TG 16:1_32:0

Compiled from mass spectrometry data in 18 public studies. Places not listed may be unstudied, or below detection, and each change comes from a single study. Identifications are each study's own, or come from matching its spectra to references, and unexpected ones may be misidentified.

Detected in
  blood plasma (Homo sapiens) — 4 studies
  liver (Mus musculus) — 2 studies
  blood serum (Bos taurus) — 1 study
  melanoma xenograft tumor (Homo sapiens with Mus musculus) — 1 study
  blood serum (Homo sapiens) — 1 study
  adipose stem cells (Homo sapiens) — 1 study
  umbilical cord blood plasma (Homo sapiens) — 1 study
  MCF-7 cells (Homo sapiens) — 1 study
  T-47D cells (Homo sapiens) — 1 study
  A549 cells (Homo sapiens) — 1 study
  T3M4 cells (Homo sapiens) — 1 study
  bone marrow-derived macrophages (Mus musculus) — 1 study
  liver tumor (Mus musculus) — 1 study
  blood plasma (Mus musculus) — 1 study
  white adipose tissue (Myotis lucifugus) — 1 study
  liver (Rattus norvegicus) — 1 study

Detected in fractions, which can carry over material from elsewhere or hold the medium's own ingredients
  SH-SY5Y cells, endolysosomes (Homo sapiens) — 1 study

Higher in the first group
  long-chain triglyceride ketogenic diet vs control diet [plasma of mice bearing A375 human melanoma xenografts]: 2× (n=11)
  LCT-MCT ketogenic diet vs control diet [plasma of mice bearing A375 human melanoma xenografts]: 1.7× (n=10)
  long-chain triglyceride ketogenic diet vs control diet [plasma of mice bearing WM3000 human melanoma xenografts]: 2.9× (n=12)
  LCT-MCT ketogenic diet vs control diet [plasma of mice bearing WM3000 human melanoma xenografts]: 2.6× (n=12); this study has 2 more such comparisons
  acetylated LDL preload vs untreated [bone marrow-derived macrophages from male C57BL/6J mice]: 6.9× (n=4)
  TLR2 ligand (48 h) vs untreated [bone marrow-derived macrophages from male C57BL/6J mice]: 5.7× (n=4)
  TLR3 ligand (48 h) vs untreated [bone marrow-derived macrophages from male C57BL/6J mice]: 16× (n=4)
  TLR4 ligand (48 h) vs untreated [bone marrow-derived macrophages from male C57BL/6J mice]: 68× (n=4); this study has 6 more such comparisons
  TLR2 ligand (24 h) vs untreated [bone marrow-derived macrophages differentiated in culture from C57BL/6J mice]: 2.6× (n=4)
  TLR7 ligand (24 h) vs untreated [bone marrow-derived macrophages differentiated in culture from C57BL/6J mice]: 2.6× (n=4)
  TLR9 ligand (24 h) vs untreated [bone marrow-derived macrophages differentiated in culture from C57BL/6J mice]: 2.7× (n=4)
  TLR2 ligand (48 h) vs untreated [bone marrow-derived macrophages differentiated in culture from C57BL/6J mice]: 6.7× (n=4); this study has 4 more such comparisons
  TLR2 ligand (48 h) vs untreated, wild type [bone marrow-derived macrophages from C57BL/6J mice]: 7.5× (n=4)
  TLR3 ligand (48 h) vs untreated, wild type [bone marrow-derived macrophages from C57BL/6J mice]: 5.7× (n=3)
  TLR4 ligand (48 h) vs untreated, wild type [bone marrow-derived macrophages from C57BL/6J mice]: 18× (n=4)
  TLR2 ligand (48 h) vs untreated, TRIF knockout [bone marrow-derived macrophages from C57BL/6J mice]: 5.1× (n=4); this study has 2 more such comparisons
  TLR2 ligand (48 h) vs untreated [bone marrow-derived macrophages from C57BL/6J mice]: 5.4× (n=4)
  TLR3 ligand (48 h) vs untreated [bone marrow-derived macrophages from C57BL/6J mice]: 15× (n=4)
  TLR4 ligand (48 h) vs untreated [bone marrow-derived macrophages from C57BL/6J mice]: 22× (n=4)
  TLR7 ligand (48 h) vs untreated [bone marrow-derived macrophages from C57BL/6J mice]: 28× (n=4); this study has 2 more such comparisons
  interferon-beta vs untreated [bone marrow-derived macrophages from C57BL/6J mice, wild-type]: 2× (n=4)
  interferon-gamma vs untreated [bone marrow-derived macrophages from C57BL/6J mice, wild-type]: 1.7× (n=4)
  TLR3 ligand vs untreated [bone marrow-derived macrophages from C57BL/6J mice, wild-type]: 4.2× (n=4)
  TLR4 ligand vs untreated [bone marrow-derived macrophages from C57BL/6J mice, wild-type]: 9.4× (n=4); this study has 4 more such comparisons
  high fat diet vs control diet, both PBS injected [liver of adult male C57BL/6N mice]: 5.2× (n=4)
  chronic 10% CCl4 vs olive oil control [liver of adult male mice]: 1.6× (n=6)
  giredestrant (2 days) vs DMSO [human MCF-7 breast cancer cells]: 1.7× (n=4)
  giredestrant (1 nM, 7 days) vs DMSO [human MCF-7 breast cancer cells]: 1.8× (n=4)
  palbociclib (200 nM, 7 days) vs DMSO [human MCF-7 breast cancer cells]: 1.5× (n=4)
  giredestrant plus palbociclib (7 days) vs DMSO [human MCF-7 breast cancer cells]: 2.7× (n=4)

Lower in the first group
  TLR3 ligand (24 h) vs untreated [bone marrow-derived macrophages differentiated in culture from C57BL/6J mice]: 1.5× (n=4)
  giredestrant plus palbociclib (7 days) vs DMSO [human T-47D breast cancer cells]: 1.9× (n=4)